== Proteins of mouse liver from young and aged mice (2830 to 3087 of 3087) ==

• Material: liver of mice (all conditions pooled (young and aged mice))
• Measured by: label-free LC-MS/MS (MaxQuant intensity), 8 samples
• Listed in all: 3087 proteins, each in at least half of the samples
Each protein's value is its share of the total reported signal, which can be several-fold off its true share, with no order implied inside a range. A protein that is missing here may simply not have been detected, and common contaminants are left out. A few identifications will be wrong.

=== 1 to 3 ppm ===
• Abhd15 [Q5F2F2]
• Arhgap5 [P97393]
• Casp6 [O08738]
• Cfi [Q61129]
• Cideb [O70303]
• Cisd2 [Q9CQB5]
• Cmpk2 [Q3U5Q7]
• Commd10 [Q8JZY2]
• Cyp20a1 [Q8BKE6]
• Dhodh [O35435]
• Dhx36 [Q8VHK9]
• Diablo [Q9JIQ3]
• Ehd4 [Q9EQP2]
• Elp1 [Q7TT37]
• Epb41l5 [Q8BGS1]
• Farp2 [Q91VS8]
• Fbxo3 [Q9DC63]
• Fmo2 [Q8K2I3]
• Gapvd1 [Q6PAR5]
• Gbp2 [Q9Z0E6]
• Gyg1 [Q9R062]
• Hint3 [Q9CPS6]
• Hip1 [Q8VD75]
• Hs1bp3 [Q3TC93]
• Ints3 [Q7TPD0]
• Lancl2 [Q9JJK2]
• Lars2 [Q8VDC0]
• Lnpep [Q8C129]
• Lyz2/Lyz1 [P08905]
• Mcrip2 [Q9CQB2]
• Mff [Q6PCP5]
• Mon2 [Q80TL7]
• Mprip [P97434]
• Mrpl27 [Q99N92]
• Mrps21 [P58059]
• Nae1 [Q8VBW6]
• Ndufaf1 [Q9CWX2]
• Necap1 [Q9CR95]
• Nemf [Q8CCP0]
• Nolc1 [E9Q5C9]
• Oga [Q9EQQ9]
• Parp12 [Q8BZ20]
• Pcnp [Q6P8I4]
• Pde12 [Q3TIU4]
• Pfdn1 [Q9CWM4]
• Pfkm [P47857]
• Pik3c3 [Q6PF93]
• Pik3r4 [Q8VD65]
• Prrc2c [Q3TLH4]
• Pspc1 [Q8R326]
• Q9CYI0 Protein Njmu-R1
• Rab4b [Q91ZR1]
• Rabgap1 [A2AWA9]
• Rapgef4 [Q9EQZ6]
• Rfk [Q8CFV9]
• Rufy3 [Q9D394]
• S100a11 [P50543]
• Safb2 [Q80YR5]
• Sbf1 [Q6ZPE2]
• Slc6a13 [P31649]
• Slco1a4 [Q9EP96]
• Snx4 [Q91YJ2]
• Srrm2 [Q8BTI8]
• Stub1 [Q9WUD1]
• Sympk [Q80X82]
• Tmx3 [Q8BXZ1]
• Trappc5 [Q9CQA1]
• Ube3a [O08759]
• Usp4 [P35123]
• Vps45 [P97390]
• Washc2 [Q6PGL7]
• Wasl [Q91YD9]
• Ythdc2 [B2RR83]
• Zng1 [Q8VEH6]

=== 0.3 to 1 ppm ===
• Abcd1 [P48410]
• Abhd12 [Q99LR1]
• Acsl3 [Q9CZW4]
• Adap2 [Q8R2V5]
• Add1 [Q9QYC0]
• Aip [O08915]
• Alg5 [Q9DB25]
• Amdhd2 [Q8JZV7]
• Ampd2 [Q9DBT5]
• Ank3 [G5E8K5]
• Ankrd17 [Q99NH0]
• Ankrd28 [Q505D1]
• Ap3m1 [Q9JKC8]
• Apcs [P12246]
• Appl1 [Q8K3H0]
• Arap1 [Q4LDD4]
• Arhgap35 [Q91YM2]
• Armt1 [A6H630]
• Atg9a [Q68FE2]
• Atp2b4 [Q6Q477]
• Atp6v1f [Q9D1K2]
• Baiap2 [Q8BKX1]
• Bcl2l1 [Q64373]
• Bloc1s4 [Q8VED2]
• Bltp3b [A2RSJ4]
• Bola3 [Q8CEI1]
• Ccdc90b [Q8C3X2]
• Cd38 [P56528]
• Cdc5l [Q6A068]
• Celf1 [P28659]
• Coq4 [Q8BGB8]
• Cox7a2l [Q61387]
• Cradd [O88843]
• Csnk1a1 [Q8BK63]
• Ctdsp1 [P58466]
• Ctnnbl1 [Q9CWL8]
• Cul4b [A2A432]
• Cyp4b1 [Q64462]
• Daam1 [Q8BPM0]
• Dek [Q7TNV0]
• Dis3 [Q9CSH3]
• Dis3l [Q8C0S1]
• Dnajb1 [Q9QYJ3]
• Dnajc7 [Q9QYI3]
• Dock1 [Q8BUR4]
• Dop1b [Q3UHQ6]
• Dync1li2 [Q6PDL0]
• Edc4 [Q3UJB9]
• Emilin1 [Q99K41]
• Erlin1 [Q91X78]
• Esrp2 [Q8K0G8]
• Evi5 [P97366]
• F11r [O88792]
• F5 [O88783]
• Faf1 [P54731]
• Fam3c [Q91VU0]
• Fam98a [Q3TJZ6]
• Fbxo6 [Q9QZN4]
• Fcsk [Q7TMC8]
• Fgf1 [P61148]
• Gcc1 [Q9D4H2]
• Glt1d1 [A4FUP9]
• Gnl1 [P36916]
• Gsk3b [Q9WV60]
• Gtf2i [Q9ESZ8]
• Hcfc1 [Q61191]
• Hdac6 [Q9Z2V5]
• Hgsnat [Q3UDW8]
• Hk1 [P17710]
• Igkv9-120 [P01639]
• Ints1 [Q6P4S8]
• Itga3 [Q62470]
• Itgav [P43406]
• Itgb2 [P11835]
• Jak1 [P52332]
• Kank2 [Q8BX02]
• Ldlrap1 [Q8C142]
• Letmd1 [Q924L1]
• Llgl2 [Q3TJ91]
• Lrrc57 [Q9D1G5]
• Lsm5 [P62322]
• Lsm6 [P62313]
• Mrpl55 [Q9CZ83]
• Mrps14 [Q9CR88]
• Myof [Q69ZN7]
• Nagk [Q9QZ08]
• Nat10 [Q8K224]
• Nck1 [Q99M51]
• Ndrg1 [Q62433]
• Neo1 [P97798]
• Nherf2 [Q9JHL1]
• Nin [Q61043]
• Nipsnap2 [O55126]
• Nudt9 [Q8BVU5]
• Nup160 [Q9Z0W3]
• Nup50 [Q9JIH2]
• Optn [Q8K3K8]
• Osbpl8 [B9EJ86]
• Otud6b [Q8K2H2]
• Pafah1b3 [Q61205]
• Pds5a [Q6A026]
• Pgam5 [Q8BX10]
• Pik3r1 [P26450]
• Pisd [Q8BSF4]
• Pla2g12b [Q99P27]
• Pnkp [Q9JLV6]
• Prcp [Q7TMR0]
• Psmd10 [Q9Z2X2]
• Ptgr1 [Q91YR9]
• Ptprj [Q64455]
• Rab17 [P35292]
• Rab35 [Q6PHN9]
• Rab3gap1 [Q80UJ7]
• Rab8b [P61028]
• Rabep1 [O35551]
• Ranbp10 [Q6VN19]
• Rasip1 [Q3U0S6]
• Rdh13 [Q8CEE7]
• Rheb [Q921J2]
• Rictor [Q6QI06]
• Rrp12 [Q6P5B0]
• Saysd1 [Q8K190]
• Selenoi [Q80TA1]
• Sltm [Q8CH25]
• Smarca2 [Q6DIC0]
• Snrpc [Q62241]
• Snw1 [Q9CSN1]
• Sqle [P52019]
• Stard4 [Q99JV5]
• Stat2 [Q9WVL2]
• Stx7 [O70439]
• Stxbp2 [Q64324]
• Sumf1 [Q8R0F3]
• Syap1 [Q9D5V6]
• Tbc1d8b [A3KGB4]
• Tbc1d9b [Q5SVR0]
• Tcea3 [P23881]
• Tcf25 [Q8R3L2]
• Tfrc [Q62351]
• Tgfbi [P82198]
• Thoc3 [Q8VE80]
• Thumpd1 [Q99J36]
• Timm8b [P62077]
• Tiprl [Q8BH58]
• Tmem120a [Q8C1E7]
• Top1 [Q04750]
• Tor1a [Q9ER39]
• Tppp [Q7TQD2]
• Trappc11 [B2RXC1]
• Trim14 [Q8BVW3]
• Tsr2 [Q8C8T8]
• Tut7 [Q5BLK4]
• Ubr2 [Q6WKZ8]
• Ubxn7 [Q6P5G6]
• Uck1 [P52623]
• Upf2 [A2AT37]
• Uros [P51163]
• Vac14 [Q80WQ2]
• Vamp3 [P63024]
• Vamp7 [P70280]
• Vma22 [Q8VE99]
• Wasf2 [Q8BH43]
• Wdr81 [Q5ND34]
• Xrcc5 [P27641]
• Xrcc6 [P23475]
• Zc3h18 [Q0P678]
• Znf326 [O88291]

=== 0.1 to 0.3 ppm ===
• Adgrl2 [Q8JZZ7]
• Atpaf2 [Q91YY4]
• Diaph2 [O70566]
• Fam83h [Q148V8]
• Grb7 [Q03160]
• Itsn2 [Q9Z0R6]
• Ltn1 [Q6A009]
• Nup188 [Q6ZQH8]
• Nup35 [Q8R4R6]
• Pecam1 [Q08481]
• Pik3c2a [Q61194]
• Smarca4 [Q3TKT4]
• Srsf9 [Q9D0B0]
• Svil [Q8K4L3]
• Tex2 [Q6ZPJ0]
• Ube3c [Q80U95]
• Ubr5 [Q80TP3]